# inv1 Invertase, Schizosaccharomyces pombe

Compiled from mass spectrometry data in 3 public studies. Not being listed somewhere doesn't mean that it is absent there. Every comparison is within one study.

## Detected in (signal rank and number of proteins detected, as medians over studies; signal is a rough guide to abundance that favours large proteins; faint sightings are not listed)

- cultured cells; #1200 of 3600 (1 study)

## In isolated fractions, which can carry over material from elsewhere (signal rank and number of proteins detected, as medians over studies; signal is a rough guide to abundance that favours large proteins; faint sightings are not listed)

- cultured cells, culture medium; #810 of 2800 (1 study)

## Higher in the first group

- phosphate-free medium for 4 h vs before starvation [Schizosaccharomyces pombe whole-cell lysates]: 7×
- phosphate-free medium for 8 h vs before starvation [Schizosaccharomyces pombe whole-cell lysates]: 6.2×
- phosphate-free medium for 12 h vs before starvation [Schizosaccharomyces pombe whole-cell lysates]: 5.3×
- phosphate-free medium for 24 h vs before starvation [Schizosaccharomyces pombe whole-cell lysates]: 5×
- phosphate starvation for 12 h vs phosphate-replete medium [culture medium of Schizosaccharomyces pombe cells grown in defined synthetic medium for 12 h]: 13× (n=3)